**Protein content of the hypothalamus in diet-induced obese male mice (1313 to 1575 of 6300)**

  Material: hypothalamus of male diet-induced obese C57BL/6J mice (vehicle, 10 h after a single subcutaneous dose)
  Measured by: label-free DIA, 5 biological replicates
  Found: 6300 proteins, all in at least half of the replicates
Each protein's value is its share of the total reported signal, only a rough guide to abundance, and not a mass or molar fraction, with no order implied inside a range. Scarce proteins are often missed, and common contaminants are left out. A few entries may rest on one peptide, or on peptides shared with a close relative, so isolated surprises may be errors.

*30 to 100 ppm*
  ATP-binding cassette sub-family E member 1 (Abce1)
  Medium-chain specific acyl-CoA dehydrogenase, mitochondrial (Acadm)
  Acetyl-CoA acetyltransferase, cytosolic (Acat2)
  Beta-actin-like protein 2 (Actbl2)
  Actin-related protein 10 (Actr10)
  Acylphosphatase-2 (Acyp2)
  Protein Adap1 (Adap1)
  Gamma-adducin (Add3)
  Adenylosuccinate synthetase isozyme 1 (Adss1)
  S-adenosylhomocysteine hydrolase-like protein 1 (Ahcyl1)
  Apoptosis-inducing factor 1, mitochondrial (Aifm1)
  A-kinase anchor protein 12 (Akap12)
  Delta-aminolevulinic acid dehydratase (Alad)
  AMP deaminase 2 (Ampd2)
  AP-1 complex subunit mu-1 (Ap1m1)
  Amyloid beta precursor like protein 1 (Aplp1)
  cAMP-regulated phosphoprotein 19 (Arpp19)
  Argininosuccinate lyase (Asl)
  Argininosuccinate synthase (Ass1)
  Arginyl-tRNA--protein transferase 1 (Ate1)
  ATPase inhibitor, mitochondrial (Atp5if1)
  V-type proton ATPase subunit G 2 (Atp6v1g2)
  Vasopressin-neurophysin 2-copeptin (Avp)
  BAI1-associated protein 3 (Baiap3)
  Barrier-to-autointegration factor (Banf1)
  Basal cell adhesion molecule (Bcam)
  Bleomycin hydrolase (Blmh)
  BolA-like protein 2 (Bola2)
  Transcription factor BTF3 homolog 4 (Btf3l4)
  Carbonic anhydrase 14 (Ca14)
  Caprin-1 (Caprin1)
  Calcium-regulated heat stable protein 1 (Carhsp1)
  Cytosolic arginine sensor for mTORC1 subunit 2 (Castor2)
  CD99 antigen-like protein 2 (Cd99l2)
  Cilia- and flagella-associated protein 418 (Cfap418)
  Cysteine and histidine-rich domain-containing protein 1 (Chordc1)
  Calcineurin B homologous protein 1 (Chp1)
  Cytoskeleton-associated protein 5 (Ckap5)
  Methylosome subunit pICln (Clns1a)
  Carboxymethylenebutenolidase homolog (Cmbl)
  Coatomer subunit beta' (Copb2)
  COP9 signalosome complex subunit 5 (Cops5)
  Ubiquinone biosynthesis protein COQ9, mitochondrial (Coq9)
  Copine-1 (Cpne1)
  Crk-like protein (Crkl)
  Quinone oxidoreductase (Cryz)
  Chondroitin sulfate proteoglycan 5 (Cspg5)
  Cullin-2 (Cul2)
  Cytochrome b5 (Cyb5a)
  Disheveled-associated activator of morphogenesis 1 (Daam1)
  Drebrin-like protein (Dbnl)
  Serine/threonine-protein kinase DCLK2 (Dclk2)
  DNA damage-binding protein 1 (Ddb1)
  Aromatic-L-amino-acid decarboxylase (Ddc)
  ATP-dependent RNA helicase DDX1 (Ddx1)
  Dehydrogenase/reductase SDR family member 1 (Dhrs1)
  Dehydrogenase/reductase SDR family member 4 (Dhrs4)
  Disks large homolog 2 (Dlg2)
  Double C2-like domain-containing protein alpha (Doc2a)
  Dual specificity protein phosphatase 3 (Dusp3)
  Cytoplasmic dynein 1 intermediate chain 1 (Dync1i1)
  Eukaryotic translation initiation factor 3 subunit E (Eif3e)
  Eukaryotic translation initiation factor 3 subunit F (Eif3f)
  Eukaryotic translation initiation factor 3 subunit H (Eif3h)
  Eukaryotic translation initiation factor 4E (Eif4e)
  Elongator complex protein 3 (Elp3)
  Emerin (Emd)
  Enolase-phosphatase E1 (Enoph1)
  Epsin-1 (Epn1)
  Isoform of Q8CHU3, Epsin-2 (Epn2)
  ERC protein 2 (Erc2)
  Erlin-2 (Erlin2)
  Endoplasmic reticulum resident protein 29 (Erp29)
  Protein eva-1 homolog A (Eva1a)
  FAS-associated factor 2 (Faf2)
  Phenylalanine--tRNA ligase beta subunit (Farsb)
  rRNA 2'-O-methyltransferase fibrillarin (Fbl)
  Fibrinogen beta chain (Fgb)
  Fibroblast growth factor 1 (Fgf1)
  Mitochondrial fission 1 protein (Fis1)
  Ras GTPase-activating protein-binding protein 1 (G3bp1)
  Glucose-6-phosphate 1-dehydrogenase X (G6pdx)
  Gamma-aminobutyric acid type B receptor subunit 2 (Gabbr2)
  Glutamate--cysteine ligase catalytic subunit (Gclc)
  Golgi to ER traffic protein 4 homolog (Get4)
  Golgi apparatus protein 1 (Glg1)
  Glutaredoxin-3 (Glrx3)
  Guanine nucleotide-binding protein subunit beta-5 (Gnb5)
  Glypican-6 (Gpc6)
  Glycerol-3-phosphate dehydrogenase [NAD(+)], cytoplasmic (Gpd1)
  Glutathione S-transferase omega-1 (Gsto1)
  Maleylacetoacetate isomerase (Gstz1)
  Guanylate cyclase soluble subunit beta-1 (Gucy1b1)
  Guanylate kinase (Guk1)
  Histone H2AX (H2ax)
  Hyaluronan and proteoglycan link protein 1 (Hapln1)
  Hyaluronan and proteoglycan link protein 4 (Hapln4)
  Histone deacetylase 11 (Hdac11)
  Beta-hexosaminidase subunit beta (Hexb)
  Hepatocyte growth factor-regulated tyrosine kinase substrate (Hgs)
  Hydroxysteroid dehydrogenase-like protein 2 (Hsdl2)
  Isoleucine--tRNA ligase, mitochondrial (Iars2)
  Importin-5 (Ipo5)
  Immunity-related GTPase family Q protein (Irgq)
  Iron-sulfur cluster assembly enzyme ISCU (Iscu)
  Ubiquitin-like protein ISG15 (Isg15)
  Isochorismatase domain-containing protein 1 (Isoc1)
  Isoform of Q99MN1, Lysine--tRNA ligase (Kars)
  Kinesin-like protein KIF1A (Kif1a)
  Mitochondrial proton/calcium exchanger protein (Letm1)
  Lamin-B1 (Lmnb1)
  Alpha-2-macroglobulin receptor-associated protein (Lrpap1)
  Acyl-protein thioesterase 1 (Lypla1)
  Dual specificity mitogen-activated protein kinase kinase 4 (Map2k4)
  Mitogen-activated protein kinase kinase kinase kinase 4 (Map4k4)
  MAP7 domain-containing protein 2 (Map7d2)
  Serine/threonine-protein kinase MARK2 (Mark2)
  Membrane-bound acylglycerophosphatidylinositol O-acyltransferase MBOAT7 (Mboat7)
  LRP chaperone MESD (Mesd)
  Microfibrillar-associated protein 2 (Mfap2)
  Methylmalonyl-CoA mutase, mitochondrial (Mmut)
  Methylthioribose-1-phosphate isomerase (Mri1)
  Cytochrome b (Mt-Cyb)
  Microtubule cross-linking factor 3 (Mtcl3)
  Mitochondrial fission process protein 1 (Mtfp1)
  Metaxin-1 (Mtx1)
  Murinoglobulin-1 (Mug1)
  Protein Myo5c (Myo5c)
  N-acetyl-D-glucosamine kinase (Nagk)
  Nucleosome assembly protein 1-like 1 (Nap1l1)
  Nucleosome assembly protein 1-like 5 (Nap1l5)
  NCK-interacting protein with SH3 domain (Nckipsd)
  NADH dehydrogenase [ubiquinone] 1 subunit C2 (Ndufc2)
  Neuronal growth regulator 1 (Negr1)
  Deaminated glutathione amidase (Nit1)
  Omega-amidase NIT2 (Nit2)
  Neuroligin-3 (Nlgn3)
  Neurexin-1 (Nrxn1)
  Neurexin-2 (Nrxn2)
  BDNF/NT-3 growth factors receptor (Ntrk2)
  Neurotensin/neuromedin N (Nts)
  OCIA domain-containing protein 1 (Ociad1)
  Protein O-GlcNAcase (Oga)
  Isoform of Q8VE62, Polyadenylate-binding protein-interacting protein 1 (Paip1)
  Propionyl-CoA carboxylase beta chain, mitochondrial (Pccb)
  Dual specificity calcium/calmodulin-dependent 3',5'-cyclic nucleotide phosphodiesterase 1A (Pde1a)
  Dual specificity calcium/calmodulin-dependent 3',5'-cyclic nucleotide phosphodiesterase 1B (Pde1b)
  Protein disulfide-isomerase A4 (Pdia4)
  Peflin (Pef1)
  Proenkephalin-A (Penk)
  Isoform of Q8C437, PEX5-related protein (Pex5l)
  Phosphoribosylformylglycinamidine synthase (Pfas)
  Prefoldin subunit 6 (Pfdn6)
  Membrane-associated progesterone receptor component 2 (Pgrmc2)
  Putative phospholipase B-like 2 (Plbd2)
  1-phosphatidylinositol 4,5-bisphosphate phosphodiesterase beta-1 (Plcb1)
  5'-3' exonuclease PLD3 (Pld3)
  Plexin-A1 (Plxna1)
  Protein O-linked-mannose beta-1,4-N-acetylglucosaminyltransferase 2 (Pomgnt2)
  Liprin-alpha 4 (Ppfia4)
  Protein phosphatase 1A (Ppm1a)
  Protein phosphatase 1H (Ppm1h)
  Protein phosphatase 1 regulatory subunit 1B (Ppp1r1b)
  Serine/threonine-protein phosphatase 2A 56 kDa regulatory subunit epsilon isoform (Ppp2r5e)
  Prolyl endopeptidase (Prep)
  Ribose-phosphate pyrophosphokinase 1 (Prps1)
  Proline-rich transmembrane protein 2 (Prrt2)
  PH and SEC7 domain-containing protein 3 (Psd3)
  Proteasome subunit alpha type-1 (Psma1)
  Proteasome subunit alpha type-4 (Psma4)
  Proteasome subunit alpha type-7 (Psma7)
  26S proteasome non-ATPase regulatory subunit 4 (Psmd4)
  26S proteasome non-ATPase regulatory subunit 9 (Psmd9)
  Proteasome inhibitor PI31 subunit (Psmf1)
  Parathymosin (Ptms)
  6-pyruvoyl tetrahydrobiopterin synthase (Pts)
  Queuosine 5'-phosphate N-glycosylase/hydrolase (QNG1)
  Ras-related protein Rab-27A (Rab27a)
  Ras-related protein Rab-31 (Rab31)
  Isoform of Q8BMG7, Rab3 GTPase-activating protein non-catalytic subunit (Rab3gap2)
  Ras-related protein Rab-4B (Rab4b)
  Geranylgeranyl transferase type-2 subunit alpha (Rabggta)
  Guanine nucleotide exchange factor MSS4 (Rabif)
  Mitochondrial Rho GTPase 1 (Rhot1)
  Large ribosomal subunit protein uL13 (Rpl13a)
  Large ribosomal subunit protein eL20 (Rpl18a)
  Large ribosomal subunit protein uL14 (Rpl23)
  Large ribosomal subunit protein eL24 (Rpl24)
  Large ribosomal subunit protein uL3 (Rpl3)
  Large ribosomal subunit protein eL30 (Rpl30)
  Large ribosomal subunit protein eL31 (Rpl31)
  Large ribosomal subunit protein eL32 (Rpl32)
  Large ribosomal subunit protein eL34 (Rpl34)
  Large ribosomal subunit protein eL36 (Rpl36)
  Large ribosomal subunit protein uL4 (Rpl4)
  Large ribosomal subunit protein uL2 (Rpl8)
  Small ribosomal subunit protein uS5 (Rps2)
  Small ribosomal subunit protein eS21 (Rps21)
  Small ribosomal subunit protein uS7 (Rps5)
  Small ribosomal subunit protein eS8 (Rps8)
  Regulatory-associated protein of mTOR (Rptor)
  RNA-splicing ligase RtcB homolog (Rtcb)
  RuvB-like 2 (Ruvbl2)
  Protein SEC13 homolog (Sec13)
  Vesicle-trafficking protein SEC22b (Sec22b)
  Protein transport protein Sec23A (Sec23a)
  Isoform of Q8CHH9, Septin-8 (Sept8)
  SERPINE1 mRNA-binding protein 1 (Serbp1)
  Serine protease inhibitor A3K (Serpina3k)
  Seizure 6-like protein 2 (Sez6l2)
  SH3 domain-binding glutamic acid-rich-like protein 2 (Sh3bgrl2)
  Solute carrier family 12 member 2 (Slc12a2)
  Band 3 anion transport protein (Slc4a1)
  Mothers against decapentaplegic homolog 2 (Smad2)
  Small acidic protein (Smap)
  Stromal membrane-associated protein 2 (Smap2)
  E3 ubiquitin-protein ligase SMURF1 (Smurf1)
  Small nuclear ribonucleoprotein E (Snrpe)
  Sorting nexin-1 (Snx1)
  Sorting nexin-2 (Snx2)
  C-Jun-amino-terminal kinase-interacting protein 4 (Spag9)
  SLIT-ROBO Rho GTPase-activating protein 3 (Srgap3)
  Signal recognition particle 9 kDa protein (Srp9)
  Lupus La protein homolog (Ssb)
  Signal transducing adapter molecule 1 (Stam)
  Serine-threonine kinase receptor-associated protein (Strap)
  Striatin-3 (Strn3)
  Syntaxin-16 (Stx16)
  Syntaxin-6 (Stx6)
  Synaptic vesicle glycoprotein 2C (Sv2c)
  Synaptojanin-2-binding protein (Synj2bp)
  TBC1 domain family member 24 (Tbc1d24)
  Protein Tfg (Tfg)
  Threonine synthase-like 1 (Thnsl1)
  Mitochondrial import inner membrane translocase subunit TIM44 (Timm44)
  Mitochondrial import inner membrane translocase subunit Tim8 A (Timm8a1)
  Tubulointerstitial nephritis antigen-like (Tinagl1)
  Talin-1 (Tln1)
  Transmembrane 9 superfamily member 2 (Tm9sf2)
  Transmembrane 9 superfamily member 3 (Tm9sf3)
  Transmembrane protein 163 (Tmem163)
  Lamina-associated polypeptide 2, isoforms beta/delta/epsilon/gamma (Tmpo)
  Thioredoxin-related transmembrane protein 1 (Tmx1)
  Protein disulfide-isomerase TMX3 (Tmx3)
  Transportin-1 (Tnpo1)
  Tropomyosin alpha-4 chain (Tpm4)
  Tripartite motif-containing protein 3 (Trim3)
  Short transient receptor potential channel 2 (Trpc2)
  TSC22 domain family protein 1 (Tsc22d1)
  Elongation factor Ts, mitochondrial (Tsfm)
  Tetraspanin-7 (Tspan7)
  Tubulin gamma-1 chain (Tubg1)
  Thioredoxin reductase 1, cytoplasmic (Txnrd1)
  Splicing factor U2AF 35 kDa subunit (U2af1)
  Ubiquitin-conjugating enzyme E2 K (Ube2k)
  (E3-independent) E2 ubiquitin-conjugating enzyme UBE2O (Ube2o)
  Ubiquilin-2 (Ubqln2)
  Ubiquitin recognition factor in ER-associated degradation protein 1 (Ufd1)
  Cytochrome b-c1 complex subunit 10 (Uqcr11)
  Vacuolar protein sorting-associated protein 4B (Vps4b)
  Vesicle transport through interaction with t-SNAREs homolog 1B (Vti1b)
  WD repeat-containing protein 11 (Wdr11)
  Zinc finger C2HC domain-containing protein 1A (Zc2hc1a)